Title: Troponin C, isoform 2 (TpnC47D), Drosophila melanogaster

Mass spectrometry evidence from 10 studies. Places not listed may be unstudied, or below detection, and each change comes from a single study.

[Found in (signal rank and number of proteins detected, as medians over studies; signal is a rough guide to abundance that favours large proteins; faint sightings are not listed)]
  flight muscle — #260 of 2200 (1 study)
  female reproductive tract — #280 of 1700 (1 study)
  larva — #1200 of 5100 (2 studies, 170 to 2200)
  testis — #1300 of 5700 (1 study)
  midgut — #770 of 1900 (2 studies, 600 to 950)
  whole body — #1500 of 4900 (2 studies, 830 to 2100)
  prepupa — #1900 of 6900 (1 study)
  head — #3200 of 5300 (1 study)